== Simvastatin versus vehicle in human HepG2 hepatoma cells [1-172 of 344] ==

Simvastatin inhibits HMG-CoA reductase, the rate-limiting enzyme of cholesterol synthesis. Monacolin K, the main active compound of red yeast rice, is chemically identical to lovastatin, and simvastatin, a semisynthetic derivative of lovastatin, served as the reference statin in this study. HepG2 hepatocellular carcinoma cells were briefly serum-starved in low-serum medium, then given 25 µM simvastatin or vehicle for 48 hours.

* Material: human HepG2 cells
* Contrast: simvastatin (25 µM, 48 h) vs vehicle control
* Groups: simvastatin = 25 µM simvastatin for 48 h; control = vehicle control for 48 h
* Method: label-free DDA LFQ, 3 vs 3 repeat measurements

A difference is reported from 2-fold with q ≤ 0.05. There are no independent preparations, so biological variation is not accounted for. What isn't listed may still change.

Of 3338 proteins tested, 166 were higher and 178 lower in “simvastatin” than in “control”.

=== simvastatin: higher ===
symbol	protein id	protein name	factor	consistent replicates
CD55	P08174	Complement decay-accelerating factor	11-fold	3/3
ITM2B	Q9Y287	Integral membrane protein 2B	10-fold	3/3
HMOX1	P09601	Heme oxygenase 1	8.7-fold	3/3
PLAT	P00750	Tissue-type plasminogen activator	8.6-fold	3/3
TFPI2	P48307	Tissue factor pathway inhibitor 2	8.3-fold	3/3
VTN	P04004	Vitronectin	6.6-fold	3/3
L1CAM	P32004	Neural cell adhesion molecule L1	5.9-fold	3/3
TPBG	Q13641	Trophoblast glycoprotein	5.7-fold	3/3
SLC38A2	Q96QD8	Sodium-coupled neutral amino acid symporter 2	5.6-fold	3/3
H2AC20/H2AC18	Q16777	Histone H2A type 2-C	5.5-fold	3/3
NT5E	P21589	5'-nucleotidase	5.5-fold	3/3
RPLP1	P05386	Large ribosomal subunit protein P1	5.4-fold	3/3
TMA7/TMA7B	Q9Y2S6	Translation machinery-associated protein 7	4.9-fold	3/3
AHSG	P02765	Alpha-2-HS-glycoprotein	4.8-fold	3/3
TNC	P24821	Tenascin	4.8-fold	3/3
SLC4A2	P04920	Anion exchange protein 2	4.6-fold	3/3
HACD2	Q6Y1H2	Very-long-chain (3R)-3-hydroxyacyl-CoA dehydratase 2	4.6-fold	3/3
SQSTM1	Q13501	Sequestosome-1	4.4-fold	3/3
HSPB1	P04792	Heat shock protein beta-1	4-fold	3/3
SPINT2	O43291	Kunitz-type protease inhibitor 2	4-fold	3/3
SERINC1	Q9NRX5	Serine incorporator 1	3.8-fold	3/3
CD81	P60033	CD81 antigen	3.8-fold	3/3
A2M	P01023	Alpha-2-macroglobulin	3.8-fold	3/3
CST3	P01034	Cystatin-C	3.8-fold	3/3
CD9	P21926	CD9 antigen	3.7-fold	3/3
HTRA1	Q92743	Serine protease HTRA1	3.7-fold	3/3
SEC61B	P60468	Protein transport protein Sec61 subunit beta	3.6-fold	3/3
LDLR	P01130	Low-density lipoprotein receptor	3.4-fold	3/3
APP	P05067	Amyloid-beta precursor protein	3.4-fold	3/3
IGFBP4	P22692	Insulin-like growth factor-binding protein 4	3.3-fold	3/3
LTF	B2MV14	Lactotransferrin	3.3-fold	3/3
B7Z5A7	B7Z5A7	cDNA FLJ57557, highly similar to Solute carrier family 2, facilitated glucose transporter member 3	3.3-fold	3/3
NDRG1	Q92597	Protein NDRG1	3.2-fold	3/3
CCN1	O00622	CCN family member 1	3.1-fold	3/3
SPTLC2	O15270	Serine palmitoyltransferase 2	3.1-fold	3/3
IGSF8	Q969P0	Immunoglobulin superfamily member 8	3.1-fold	3/3
SULF2	Q8IWU5	Extracellular sulfatase Sulf-2	3.1-fold	3/3
LOXL2	Q9Y4K0	Lysyl oxidase homolog 2	3-fold	3/3
MGST3	O14880	Glutathione S-transferase 3, mitochondrial	3-fold	3/3
Q96DP0	Q96DP0	cDNA FLJ31479 fis, clone NT2NE2001634, moderately similar to NADH-UBIQUINONE OXIDOREDUCTASE 9 KD SUBUNIT	2.9-fold	3/3
PLAU	P00749	Urokinase-type plasminogen activator	2.9-fold	3/3
SERPINE2	P07093	Glia-derived nexin	2.9-fold	3/3
PSAP	P07602	Prosaposin	2.8-fold	3/3

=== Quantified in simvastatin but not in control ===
gene	accession	description	replicates detected
RHOB	P62745	Rho-related GTP-binding protein RhoB	3/3
IGFBP6	P24592	Insulin-like growth factor-binding protein 6	3/3
TIMP1	P01033	Metalloproteinase inhibitor 1	3/3
CLU	P10909	Clusterin	3/3
HMGCR	P04035	3-hydroxy-3-methylglutaryl-coenzyme A reductase	3/3
THBD	P07204	Thrombomodulin	3/3
TMEM59	Q9BXS4	Transmembrane protein 59	3/3
INHBA	P08476	Inhibin beta A chain	3/3
GC	P02774	Vitamin D-binding protein	3/3
SDC4	P31431	Syndecan-4	3/3
TIMP3	P35625	Metalloproteinase inhibitor 3	3/3
AFP	P02771	Alpha-fetoprotein	3/3
CXCL8	P10145	Interleukin-8	3/3
ATP2B4	P23634	Plasma membrane calcium-transporting ATPase 4	3/3
TOR1AIP1	Q5JTV8	Torsin-1A-interacting protein 1	3/3
CCN3	P48745	CCN family member 3	3/3
GPRC5A	Q8NFJ5	Retinoic acid-induced protein 3	3/3
COX20	Q5RI15	Cytochrome c oxidase assembly protein COX20, mitochondrial	3/3
ADAMTS1	E5RI60	A disintegrin and metalloproteinase with thrombospondin motifs 1	3/3
KGD4	P82909	Alpha-ketoglutarate dehydrogenase component 4	3/3
PTGS2	P35354	Prostaglandin G/H synthase 2	3/3
AP2M1	Q96CW1	AP-2 complex subunit mu	3/3
FMNL2	Q96PY5	Formin-like protein 2	3/3
LMBRD1	Q9NUN5	Lysosomal cobalamin transport escort protein LMBD1	3/3
PLA2G4A	P47712	Cytosolic phospholipase A2	3/3
PPP4R2	Q9NY27	Serine/threonine-protein phosphatase 4 regulatory subunit 2	3/3
ANO10	Q9NW15	Anoctamin-10	3/3
DNAJC19	Q96DA6	Mitochondrial import inner membrane translocase subunit TIM14	3/3
CLSTN1	O94985	Calsyntenin-1	3/3
LRP10	Q7Z4F1	Low-density lipoprotein receptor-related protein 10	3/3
JPT2	A6NGP5	Jupiter microtubule associated homolog 2	3/3
FABP3	P05413	Fatty acid-binding protein, heart	3/3
PNPLA2	Q96AD5	Patatin-like phospholipase domain-containing protein 2	3/3
B4GALT5	O43286	Beta-1,4-galactosyltransferase 5	3/3
HIP1	O00291	Huntingtin-interacting protein 1	3/3
H6PD	O95479	GDH/6PGL endoplasmic bifunctional protein	3/3
STAG1	Q8WVM7	Cohesin subunit SA-1	3/3
THSD4	Q6ZMP0	Thrombospondin type-1 domain-containing protein 4	3/3
RDH10	Q8IZV5	Retinol dehydrogenase 10	3/3
CRELD1	A0A804HL34	Cysteine rich with EGF like domains 1	3/3
TRAPPC6B	Q86SZ2	Trafficking protein particle complex subunit 6B	3/3
GLUL	P15104	Glutamine synthetase	3/3
TFPI	P10646	Tissue factor pathway inhibitor	3/3

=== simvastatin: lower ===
gene name	protein id	name	factor	consistent replicates
CALM3/CALM2/CALM1	P0DP25	Calmodulin-3	7-fold	3/3
CDK1	P06493	Cyclin-dependent kinase 1	5.3-fold	3/3
CKS1B	P61024	Cyclin-dependent kinases regulatory subunit 1	4.9-fold	2/2
MCM4	P33991	DNA replication licensing factor MCM4	4.9-fold	3/3
ARHGAP29	Q52LW3	Rho GTPase-activating protein 29	4.8-fold	3/3
JAG1	P78504	Protein jagged-1	4.6-fold	2/2
SRI	P30626	Sorcin	4.3-fold	3/3
LAMTOR5	O43504	Ragulator complex protein LAMTOR5	4.3-fold	2/2
MCM5	P33992	DNA replication licensing factor MCM5	4.1-fold	3/3
COX5B	P10606	Cytochrome c oxidase subunit 5B, mitochondrial	4.1-fold	3/3
COX6B1	P14854	Cytochrome c oxidase subunit 6B1	4-fold	3/3
ENSA	O43768	Alpha-endosulfine	3.8-fold	2/2
GNL3	Q9BVP2	Guanine nucleotide-binding protein-like 3	3.7-fold	3/3
CD99	P14209	CD99 antigen	3.5-fold	3/3
SF3B5	Q9BWJ5	Splicing factor 3B subunit 5	3.5-fold	3/3
TMSB4X	P62328	Thymosin beta-4	3.5-fold	3/3
B4DLN1	B4DLN1	Mitochondrial dicarboxylate carrier	3.5-fold	3/3
MCM7	P33993	DNA replication licensing factor MCM7	3.3-fold	3/3
FHL3	Q13643	Four and a half LIM domains protein 3	3-fold	3/3
RAB13	P51153	Ras-related protein Rab-13	2.9-fold	2/2
MCM6	Q14566	DNA replication licensing factor MCM6	2.9-fold	3/3
NDUFA4	O00483	Cytochrome c oxidase subunit NDUFA4	2.9-fold	2/2
ILK	Q13418	Scaffold protein ILK	2.9-fold	3/3
DCTPP1	Q9H773	dCTP pyrophosphatase 1	2.8-fold	3/3
MCM2	P49736	DNA replication licensing factor MCM2	2.8-fold	2/2
PFDN1	O60925	Prefoldin subunit 1	2.7-fold	3/3
PFDN5	Q99471	Prefoldin subunit 5	2.7-fold	2/2
RPS29	P62273	Small ribosomal subunit protein uS14	2.7-fold	3/3
SPART	Q8N0X7	Spartin	2.7-fold	2/2
NCAPD2	Q15021	Condensin complex subunit 1	2.7-fold	3/3
ATOX1	O00244	Copper transport protein ATOX1	2.6-fold	3/3
CNN2	Q99439	Calponin-2	2.6-fold	3/3
SMARCA4	A0A994J6Y9	SWI/SNF related BAF chromatin remodeling complex subunit ATPase 4	2.6-fold	3/3
RAMAC/RAMACL	Q9BTL3	RNA guanine-N7 methyltransferase activating subunit	2.6-fold	2/2
GTF3C1	Q12789	General transcription factor 3C polypeptide 1	2.6-fold	2/2
CUTA	O60888	Protein CutA	2.6-fold	3/3
FABP4	P15090	Fatty acid-binding protein, adipocyte	2.6-fold	2/2
CHD1L	Q86WJ1	Chromodomain-helicase-DNA-binding protein 1-like	2.5-fold	3/3
COX5A	P20674	Cytochrome c oxidase subunit 5A, mitochondrial	2.5-fold	3/3
PPT1	P50897	Palmitoyl-protein thioesterase 1	2.4-fold	3/3
CPSF3	Q9UKF6	Cleavage and polyadenylation specificity factor subunit 3	2.4-fold	3/3
BANF1	O75531	Barrier-to-autointegration factor	2.4-fold	3/3
PROCR	Q9UNN8	Endothelial protein C receptor	2.4-fold	3/3

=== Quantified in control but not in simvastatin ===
gene	accession	description	replicates detected
INTS7	Q9NVH2	Integrator complex subunit 7	3/3
IFT74	Q96LB3	Intraflagellar transport protein 74 homolog	3/3
CSRP2	Q16527	Cysteine and glycine-rich protein 2	3/3
RRM2	P31350	Ribonucleoside-diphosphate reductase subunit M2	3/3
UBE2D3	P61077	Ubiquitin-conjugating enzyme E2 D3	3/3
CIAO2B	Q9Y3D0	Cytosolic iron-sulfur assembly component 2B	3/3
UBQLN1	Q9UMX0	Ubiquilin-1	3/3
UBQLN4	Q9NRR5	Ubiquilin-4	3/3
PQBP1	O60828	Polyglutamine-binding protein 1	3/3
CYB561A3	Q8NBI2	Lysosomal membrane ascorbate-dependent ferrireductase CYB561A3	3/3
SAFB	Q15424	Scaffold attachment factor B1	3/3
SRPK1	Q96SB4	SRSF protein kinase 1	3/3
LGMN	Q99538	Legumain	3/3
FTO	A0A1B0GTY1	Alpha-ketoglutarate-dependent dioxygenase FTO	3/3
TXNIP	Q9H3M7	Thioredoxin-interacting protein	3/3
NCAPH	Q15003	Condensin complex subunit 2	3/3
DHFR	P00374	Dihydrofolate reductase	3/3
UBAP2L	Q14157	Ubiquitin-associated protein 2-like	3/3
DEK	P35659	Protein DEK	3/3
ASF1A/ASF1B	Q9Y294	Histone chaperone ASF1A	3/3
FADS2	O95864	Acyl-CoA 6-desaturase	3/3
TLE5	Q08117	TLE family member 5	3/3
AP1S2	P56377	AP-1 complex subunit sigma-2	3/3
SPRY4	Q9C004	Protein sprouty homolog 4	3/3
YAP1	P46937	Transcriptional coactivator YAP1	3/3
PAPSS2	O95340	Bifunctional 3'-phosphoadenosine 5'-phosphosulfate synthase 2	3/3
STAT2	A0A8V8TLJ4	Signal transducer and activator of transcription	3/3
ERI3	O43414	ERI1 exoribonuclease 3	3/3
SCYL2	Q6P3W7	SCY1-like protein 2	3/3
TOP2A	P11388	DNA topoisomerase 2-alpha	3/3
RNF114	Q9Y508	E3 ubiquitin-protein ligase RNF114	3/3
COMMD9	Q9P000	COMM domain-containing protein 9	3/3
CDK9	P50750	Cyclin-dependent kinase 9	3/3
PTRHD1	Q6GMV3	Putative peptidyl-tRNA hydrolase PTRHD1	3/3
GOLPH3L	Q9H4A5	Golgi phosphoprotein 3-like	3/3
ATP6V1F	Q16864	V-type proton ATPase subunit F	3/3
NUP188	Q5SRE5	Nucleoporin NUP188	3/3
TRIM25	Q14258	E3 ubiquitin/ISG15 ligase TRIM25	3/3
NELFB	Q8WX92	Negative elongation factor B	3/3
NUBP1	P53384	Cytosolic Fe-S cluster assembly factor NUBP1	3/3
NLE1	Q9NVX2	Notchless protein homolog 1	3/3
RAP1A	P62834	Ras-related protein Rap-1A	3/3
GOLGA5	Q8TBA6	Golgin subfamily A member 5	3/3

HMG-CoA reductase (HMGCR) and the LDL receptor (LDLR) rise with treatment, the classic sterol-feedback response to blocking cholesterol synthesis. Several replication and mitosis proteins fall, including MCM2, MCM4–7, CDK1 and CKS1B, which fits the known antiproliferative effect of statins; HMOX1 and SQSTM1 rise, pointing to oxidative stress and autophagy. Each condition came from one pooled culture split into technical aliquots, so biological variability is not captured.